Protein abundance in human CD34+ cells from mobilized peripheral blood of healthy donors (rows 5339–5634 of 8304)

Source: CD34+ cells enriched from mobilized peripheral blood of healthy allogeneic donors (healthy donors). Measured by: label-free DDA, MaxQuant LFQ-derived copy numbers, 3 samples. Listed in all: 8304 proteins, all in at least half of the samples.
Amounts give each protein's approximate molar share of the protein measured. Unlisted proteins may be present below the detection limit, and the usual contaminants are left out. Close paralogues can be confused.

gene name,protein name,amount (ppm),found in
STAB1,Stabilin-1,0.34,3/3
HPSE,Heparanase,0.33,3/3
REEP4,Receptor expression-enhancing protein 4,0.33,3/3
AFG2B,ATPase family gene 2 protein homolog B,0.33,3/3
IPO13,Importin-13,0.33,3/3
B3GALT6,"Beta-1,3-galactosyltransferase 6",0.33,3/3
TRIM26,Tripartite motif-containing protein 26,0.33,3/3
ITCH,E3 ubiquitin-protein ligase Itchy homolog,0.33,3/3
LRRC41,Leucine-rich repeat-containing protein 41,0.33,3/3
PTPRA,Receptor-type tyrosine-protein phosphatase alpha,0.33,3/3
RAPGEF2,Rap guanine nucleotide exchange factor 2,0.33,3/3
ZKSCAN8,Zinc finger protein with KRAB and SCAN domains 8,0.33,3/3
NT5C3B,7-methylguanosine phosphate-specific 5'-nucleotidase,0.33,3/3
TMEM41B,Transmembrane protein 41B,0.33,3/3
SPTB,"Spectrin beta chain, erythrocytic",0.33,3/3
VPS13A,Intermembrane lipid transfer protein VPS13A,0.33,3/3
TTC9,Tetratricopeptide repeat protein 9A,0.33,3/3
TMEM208,Transmembrane protein 208,0.33,3/3
NFATC1,"Nuclear factor of activated T-cells, cytoplasmic 1",0.33,3/3
SELPLG,P-selectin glycoprotein ligand 1,0.33,3/3
WDR41,WD repeat-containing protein 41,0.33,3/3
ZMYND11,Zinc finger MYND domain-containing protein 11,0.33,3/3
FDX2,"Ferredoxin-2, mitochondrial",0.33,3/3
RIPK3,Receptor-interacting serine/threonine-protein kinase 3,0.33,3/3
PPFIA1,Liprin-alpha-1,0.33,3/3
CR1,Complement receptor type 1,0.33,3/3
ZC3H7A,Zinc finger CCCH domain-containing protein 7A,0.33,3/3
CRP,C-reactive protein,0.33,2/3
INPP4A,Inositol polyphosphate-4-phosphatase type I A,0.33,3/3
FRA10AC1,Protein FRA10AC1,0.33,3/3
RAP2C,Ras-related protein Rap-2c,0.33,3/3
SETX,Probable helicase senataxin,0.33,3/3
GPS2,G protein pathway suppressor 2,0.33,3/3
RAB33A,Ras-related protein Rab-33A,0.33,3/3
REPS2,RalBP1-associated Eps domain-containing protein 2,0.33,3/3
GOLGA5,Golgin subfamily A member 5,0.32,3/3
JAK1,Tyrosine-protein kinase JAK1,0.32,3/3
TRAPPC6A,Trafficking protein particle complex subunit 6A,0.32,3/3
SOWAHD,Ankyrin repeat domain-containing protein SOWAHD,0.32,3/3
PDPK1,3-phosphoinositide-dependent protein kinase 1,0.32,3/3
FPGT,Fucose-1-phosphate guanylyltransferase,0.32,3/3
NDEL1,Nuclear distribution protein nudE-like 1,0.32,3/3
IGKV3D-11/IGKV3-11,Immunoglobulin kappa variable 3D-11,0.32,3/3
COMTD1,Catechol O-methyltransferase domain-containing protein 1,0.32,3/3
PRKAA2,5'-AMP-activated protein kinase catalytic subunit alpha-2,0.32,3/3
MED19,Mediator of RNA polymerase II transcription subunit 19,0.32,3/3
DNLZ,DNL-type zinc finger protein,0.32,3/3
MINPP1,Multiple inositol polyphosphate phosphatase 1,0.32,3/3
RAB9B,Ras-related protein Rab-9B,0.32,3/3
RBM41,RNA-binding protein 41,0.32,3/3
CCDC137,Coiled-coil domain-containing protein 137,0.32,3/3
P2RX4,P2X purinoceptor 4,0.32,3/3
RALGAPA2,Ral GTPase-activating protein subunit alpha-2,0.32,3/3
TMEM164,Transmembrane protein 164,0.32,3/3
POLE,DNA polymerase epsilon catalytic subunit A,0.32,3/3
ACTR6,Actin-related protein 6,0.32,3/3
PTPN9,Tyrosine-protein phosphatase non-receptor type 9,0.32,3/3
PGPEP1,Pyroglutamyl-peptidase 1,0.32,3/3
AVL9,Late secretory pathway protein AVL9 homolog,0.32,3/3
PHF11,PHD finger protein 11,0.32,3/3
NHLRC3,NHL repeat-containing protein 3,0.32,3/3
TUBB2B,Tubulin beta-2B chain,0.32,3/3
MYO5C,Unconventional myosin-Vc,0.32,3/3
TCP11L1,T-complex protein 11-like protein 1,0.32,3/3
C4orf33,UPF0462 protein C4orf33,0.32,3/3
HHEX,Hematopoietically-expressed homeobox protein HHEX,0.32,3/3
TAF6L,TAF6-like RNA polymerase II p300/CBP-associated factor-associated factor 65 kDa subunit 6L,0.31,3/3
LIN9,Protein lin-9 homolog,0.31,3/3
USP25,Ubiquitin carboxyl-terminal hydrolase 25,0.31,3/3
MTR,Methionine synthase,0.31,3/3
UBAP1,Ubiquitin-associated protein 1,0.31,3/3
NT5DC2,5'-nucleotidase domain-containing protein 2,0.31,3/3
NCAPG2,Condensin-2 complex subunit G2,0.31,3/3
UBE2J2,Ubiquitin-conjugating enzyme E2 J2,0.31,3/3
UPRT,Uracil phosphoribosyltransferase homolog,0.31,3/3
AMDHD2,N-acetylglucosamine-6-phosphate deacetylase,0.31,3/3
ARNT,Aryl hydrocarbon receptor nuclear translocator,0.31,3/3
FRYL,Protein furry homolog-like,0.31,3/3
PTK7,Inactive tyrosine-protein kinase 7,0.31,3/3
PDZD8,PDZ domain-containing protein 8,0.31,3/3
UMAD1,UBAP1-MVB12-associated (UMA)-domain containing protein 1,0.31,3/3
SRCAP,Helicase SRCAP,0.31,3/3
RASSF1,Ras association domain-containing protein 1,0.31,3/3
JMJD7,Bifunctional peptidase and (3S)-lysyl hydroxylase JMJD7,0.31,2/3
MBD4,Methyl-CpG-binding domain protein 4,0.31,3/3
SERPING1,Plasma protease C1 inhibitor,0.31,3/3
COG6,Conserved oligomeric Golgi complex subunit 6,0.31,3/3
ANO10,Anoctamin-10,0.31,3/3
RNASEL,2-5A-dependent ribonuclease,0.31,3/3
FCHSD1,F-BAR and double SH3 domains protein 1,0.31,3/3
MAN2B2,Epididymis-specific alpha-mannosidase,0.31,3/3
TCF20,Transcription factor 20,0.31,3/3
RBIS,Ribosomal biogenesis factor,0.31,3/3
FCHSD2,F-BAR and double SH3 domains protein 2,0.3,3/3
MED15,Mediator of RNA polymerase II transcription subunit 15,0.3,3/3
GPATCH1,G patch domain-containing protein 1,0.3,3/3
XPO6,Exportin-6,0.3,3/3
DLGAP4,Disks large-associated protein 4,0.3,3/3
ZNF131,Zinc finger protein 131,0.3,3/3
MUL1,Mitochondrial ubiquitin ligase activator of NFKB 1,0.3,3/3
PSME4,Proteasome activator complex subunit 4,0.3,3/3
PPP1R3E,Protein phosphatase 1 regulatory subunit 3E,0.3,3/3
UBIAD1,UbiA prenyltransferase domain-containing protein 1,0.3,3/3
SHARPIN,Sharpin,0.3,3/3
METTL9,Protein-L-histidine N-pros-methyltransferase,0.3,3/3
FHL2,Four and a half LIM domains protein 2,0.3,2/3
UNC93B1,Protein unc-93 homolog B1,0.3,3/3
PLEKHA5,Pleckstrin homology domain-containing family A member 5,0.3,3/3
KANSL3,KAT8 regulatory NSL complex subunit 3,0.3,3/3
UPF3A,Regulator of nonsense transcripts 3A,0.3,3/3
MYOF,Myoferlin,0.3,3/3
ACTR3B,Actin-related protein 3B,0.3,3/3
ATP8B4,Probable phospholipid-transporting ATPase IM,0.3,3/3
PRMT9,Protein arginine N-methyltransferase 9,0.3,3/3
PARP16,Protein mono-ADP-ribosyltransferase PARP16,0.3,3/3
OSBPL2,Oxysterol-binding protein-related protein 2,0.3,3/3
UBE3C,Ubiquitin-protein ligase E3C,0.3,3/3
WDR24,GATOR2 complex protein WDR24,0.3,3/3
GZMA,Granzyme A,0.3,2/3
N4BP2L1,NEDD4-binding protein 2-like 1,0.3,3/3
RMND1,Required for meiotic nuclear division protein 1 homolog,0.3,3/3
RERG,Ras-related and estrogen-regulated growth inhibitor,0.3,3/3
LTBP4,Latent-transforming growth factor beta-binding protein 4,0.3,3/3
RAB22A,Ras-related protein Rab-22A,0.3,3/3
ALS2,Alsin,0.3,3/3
UBE2T,Ubiquitin-conjugating enzyme E2 T,0.3,2/3
POLR3K,DNA-directed RNA polymerase III subunit RPC10,0.3,3/3
MAN1A2,"Mannosyl-oligosaccharide 1,2-alpha-mannosidase IB",0.3,3/3
PANK1,Pantothenate kinase 1,0.3,3/3
GSTM5,Glutathione S-transferase Mu 5,0.3,2/3
OXLD1,Oxidoreductase-like domain-containing protein 1,0.3,3/3
CYHR1,Cysteine and histidine-rich protein 1,0.3,3/3
TMEM201,Transmembrane protein 201,0.3,3/3
NR1H2,Oxysterols receptor LXR-beta,0.3,3/3
MED14,Mediator of RNA polymerase II transcription subunit 14,0.3,3/3
SAMD9L,Sterile alpha motif domain-containing protein 9-like,0.3,3/3
CDK13,Cyclin-dependent kinase 13,0.3,3/3
SRC,Proto-oncogene tyrosine-protein kinase Src,0.3,3/3
RANBP6,Ran-binding protein 6,0.29,3/3
MTMR1,Phosphatidylinositol-3-phosphate phosphatase MTMR1,0.29,3/3
RAD54L2,Helicase ARIP4,0.29,3/3
ARHGAP22,Rho GTPase-activating protein 22,0.29,3/3
SINHCAF,SIN3-HDAC complex-associated factor,0.29,3/3
CWF19L2,CWF19-like protein 2,0.29,3/3
SLFN13,Schlafen family member 13,0.29,3/3
SPTA1,"Spectrin alpha chain, erythrocytic 1",0.29,3/3
PFKFB3,"6-phosphofructo-2-kinase/fructose-2,6-bisphosphatase 3",0.29,3/3
KIFBP,KIF-binding protein,0.29,3/3
MVK,Mevalonate kinase,0.29,3/3
FCGR1A,High affinity immunoglobulin gamma Fc receptor I,0.29,2/3
ERGIC2,Endoplasmic reticulum-Golgi intermediate compartment protein 2,0.29,3/3
FCGRT,IgG receptor FcRn large subunit p51,0.29,3/3
HAUS7,HAUS augmin-like complex subunit 7,0.29,3/3
CNNM3,Metal transporter CNNM3,0.29,3/3
ARRDC1,Arrestin domain-containing protein 1,0.29,3/3
TAF2,Transcription initiation factor TFIID subunit 2,0.29,3/3
FOSB,Protein FosB,0.29,3/3
SFXN5,Sideroflexin-5,0.29,3/3
TMEM14C,Transmembrane protein 14C,0.29,2/3
ANK1,Ankyrin-1,0.29,2/3
ATP6V0A1,V-type proton ATPase 116 kDa subunit a 1,0.29,3/3
GTSF1,Gametocyte-specific factor 1,0.29,3/3
RECQL5,ATP-dependent DNA helicase Q5,0.29,3/3
PTDSS2,Phosphatidylserine synthase 2,0.29,3/3
MROH1,Maestro heat-like repeat-containing protein family member 1,0.29,3/3
COA1,Cytochrome c oxidase assembly factor 1 homolog,0.29,3/3
SLC7A5,Large neutral amino acids transporter small subunit 1,0.29,3/3
SIRT6,NAD-dependent protein deacylase sirtuin-6,0.29,3/3
TRIM27,Zinc finger protein RFP,0.29,3/3
TLR2,Toll-like receptor 2,0.29,3/3
FBXO6,F-box only protein 6,0.29,3/3
PAXIP1,PAX-interacting protein 1,0.29,3/3
NCOA2,Nuclear receptor coactivator 2,0.29,3/3
USP36,Ubiquitin carboxyl-terminal hydrolase 36,0.29,3/3
BRMS1L,Breast cancer metastasis-suppressor 1-like protein,0.29,3/3
PPP1R14A,Protein phosphatase 1 regulatory subunit 14A,0.29,3/3
PSD4,PH and SEC7 domain-containing protein 4,0.29,3/3
MOCS2,Molybdopterin synthase catalytic subunit,0.29,3/3
C1orf174,UPF0688 protein C1orf174,0.29,3/3
ZNF146,Zinc finger protein OZF,0.29,3/3
ACACA,Acetyl-CoA carboxylase 1,0.28,3/3
TMBIM1,Protein lifeguard 3,0.28,3/3
DPY19L1,Protein C-mannosyl-transferase DPY19L1,0.28,3/3
TRIM58,E3 ubiquitin-protein ligase TRIM58,0.28,3/3
GGA2,ADP-ribosylation factor-binding protein GGA2,0.28,3/3
FUT8,"Alpha-(1,6)-fucosyltransferase",0.28,3/3
PICK1,PRKCA-binding protein,0.28,3/3
PALM2AKAP2,PALM2-AKAP2 fusion protein,0.28,3/3
ARK2N,Protein ARK2N,0.28,3/3
OR5AU1,Olfactory receptor 5AU1,0.28,3/3
TRMT11,tRNA (guanine(10)-N(2))-methyltransferase TRMT11,0.28,3/3
ISCA1,"Iron-sulfur cluster assembly 1 homolog, mitochondrial",0.28,3/3
ZNF800,Zinc finger protein 800,0.28,3/3
CRTC1,CREB-regulated transcription coactivator 1,0.28,3/3
BRD9,Bromodomain-containing protein 9,0.28,3/3
IGFBP7,Insulin-like growth factor-binding protein 7,0.28,3/3
MRFAP1,MORF4 family-associated protein 1,0.28,3/3
ZNF746,Zinc finger protein 746,0.28,2/3
MT-ND1,NADH-ubiquinone oxidoreductase chain 1,0.28,3/3
ASAP1,"Arf-GAP with SH3 domain, ANK repeat and PH domain-containing protein 1",0.28,3/3
DDX59,Probable ATP-dependent RNA helicase DDX59,0.28,3/3
MICU2,"Calcium uptake protein 2, mitochondrial",0.28,3/3
RYBP,RING1 and YY1-binding protein,0.28,3/3
CD99L2,CD99 antigen-like protein 2,0.28,3/3
SLC44A2,Choline transporter-like protein 2,0.28,3/3
ANKRD27,Ankyrin repeat domain-containing protein 27,0.28,3/3
CCDC88B,Coiled-coil domain-containing protein 88B,0.28,3/3
AGPAT1,1-acyl-sn-glycerol-3-phosphate acyltransferase alpha,0.28,3/3
PI4KB,Phosphatidylinositol 4-kinase beta,0.28,3/3
PADI2,Protein-arginine deiminase type-2,0.28,3/3
GFI1B,Zinc finger protein Gfi-1b,0.28,3/3
UBL3,Ubiquitin-like protein 3,0.28,3/3
HIDE1,Protein HIDE1,0.28,3/3
CLEC12A,C-type lectin domain family 12 member A,0.28,2/3
NPRL3,GATOR1 complex protein NPRL3,0.28,3/3
RAB23,Ras-related protein Rab-23,0.28,2/3
RAD9A,Cell cycle checkpoint control protein RAD9A,0.28,3/3
PPM1H,Protein phosphatase 1H,0.28,3/3
NPC1,NPC intracellular cholesterol transporter 1,0.28,3/3
ELL,RNA polymerase II elongation factor ELL,0.28,3/3
TOP3B,DNA topoisomerase 3-beta-1,0.28,3/3
C19orf47,Uncharacterized protein C19orf47,0.27,3/3
CARNS1,Carnosine synthase 1,0.27,2/3
KMT2A,Histone-lysine N-methyltransferase 2A,0.27,3/3
GFER,FAD-linked sulfhydryl oxidase ALR,0.27,3/3
ZNF668,Zinc finger protein 668,0.27,3/3
KCTD16,BTB/POZ domain-containing protein KCTD16,0.27,3/3
HAUS5,HAUS augmin-like complex subunit 5,0.27,3/3
MPRIP,Myosin phosphatase Rho-interacting protein,0.27,3/3
ZNF8,Zinc finger protein 8,0.27,3/3
ABHD17B,Alpha/beta hydrolase domain-containing protein 17B,0.27,3/3
ATP23,Mitochondrial inner membrane protease ATP23 homolog,0.27,3/3
MAP4K4,Mitogen-activated protein kinase kinase kinase kinase 4,0.27,3/3
QPRT,Nicotinate-nucleotide pyrophosphorylase [carboxylating],0.27,3/3
HLA-DOA,"HLA class II histocompatibility antigen, DO alpha chain",0.27,3/3
DNTT,DNA nucleotidylexotransferase,0.27,3/3
NHSL2,NHS-like protein 2,0.27,3/3
HAUS8,HAUS augmin-like complex subunit 8,0.27,3/3
TRAF5,TNF receptor-associated factor 5,0.27,3/3
TARBP1,tRNA (guanosine(18)-2'-O)-methyltransferase TARBP1,0.27,3/3
AFMID,Kynurenine formamidase,0.27,3/3
FAM111A,Serine protease FAM111A,0.27,3/3
ZNF143,Zinc finger protein 143,0.27,3/3
MAP3K4,Mitogen-activated protein kinase kinase kinase 4,0.27,3/3
PIGX,"GPI alpha-1,4-mannosyltransferase I, stabilizing subunit",0.27,3/3
PRKAB2,5'-AMP-activated protein kinase subunit beta-2,0.27,3/3
CCNL1,Cyclin-L1,0.27,3/3
DERL3,Derlin-3,0.27,3/3
PRKCI,Protein kinase C iota type,0.27,3/3
CTDSP1,Carboxy-terminal domain RNA polymerase II polypeptide A small phosphatase 1,0.27,3/3
SPATA13,Spermatogenesis-associated protein 13,0.26,3/3
ATP2B1,Plasma membrane calcium-transporting ATPase 1,0.26,3/3
SNX8,Sorting nexin-8,0.26,3/3
METTL21A,Protein N-lysine methyltransferase METTL21A,0.26,3/3
VPS41,Vacuolar protein sorting-associated protein 41 homolog,0.26,3/3
PARP4,Protein mono-ADP-ribosyltransferase PARP4,0.26,3/3
TBC1D17,TBC1 domain family member 17,0.26,3/3
OTUD4,OTU domain-containing protein 4,0.26,3/3
BCL2,Apoptosis regulator Bcl-2,0.26,3/3
DCP2,m7GpppN-mRNA hydrolase,0.26,3/3
TXNL4B,Thioredoxin-like protein 4B,0.26,3/3
FAM185A,Protein FAM185A,0.26,3/3
WDR7,WD repeat-containing protein 7,0.26,3/3
NOP53,Ribosome biogenesis protein NOP53,0.26,3/3
RANBP10,Ran-binding protein 10,0.26,3/3
TSC2,Tuberin,0.26,3/3
CNTRL,Centriolin,0.26,3/3
C5orf22,UPF0489 protein C5orf22,0.26,3/3
NEU1,Sialidase-1,0.26,3/3
PRMT2,Protein arginine N-methyltransferase 2,0.26,3/3
DAB2,Disabled homolog 2,0.26,3/3
CDC42BPA,Serine/threonine-protein kinase MRCK alpha,0.26,3/3
MRM2,"rRNA methyltransferase 2, mitochondrial",0.26,3/3
MED28,Mediator of RNA polymerase II transcription subunit 28,0.26,3/3
SLC25A30,Kidney mitochondrial carrier protein 1,0.26,3/3
HMGCS1,"Hydroxymethylglutaryl-CoA synthase, cytoplasmic",0.26,3/3
TMEM19,Transmembrane protein 19,0.26,3/3
MEAK7,MTOR-associated protein MEAK7,0.26,3/3
RAF1,RAF proto-oncogene serine/threonine-protein kinase,0.26,3/3
NEIL2,Endonuclease 8-like 2,0.26,3/3
LILRB1,Leukocyte immunoglobulin-like receptor subfamily B member 1,0.26,3/3
GOLT1B,Vesicle transport protein GOT1B,0.26,3/3
FAM210B,"Protein FAM210B, mitochondrial",0.26,3/3
DUSP22,Dual specificity protein phosphatase 22,0.26,3/3
GLIPR1,Glioma pathogenesis-related protein 1,0.26,3/3
CAMKK2,Calcium/calmodulin-dependent protein kinase kinase 2,0.26,3/3
AFTPH,Aftiphilin,0.26,3/3
TGS1,Trimethylguanosine synthase,0.26,3/3
SUN1,SUN domain-containing protein 1,0.26,3/3
AHCYL2,Adenosylhomocysteinase 3,0.26,3/3
TFDP2,Transcription factor Dp-2,0.26,3/3
CINP,Cyclin-dependent kinase 2-interacting protein,0.26,3/3
BCAS3,BCAS3 microtubule associated cell migration factor,0.26,3/3
PARG,Poly(ADP-ribose) glycohydrolase,0.25,3/3
LRG1,Leucine-rich alpha-2-glycoprotein,0.25,3/3
MED29,Mediator of RNA polymerase II transcription subunit 29,0.25,3/3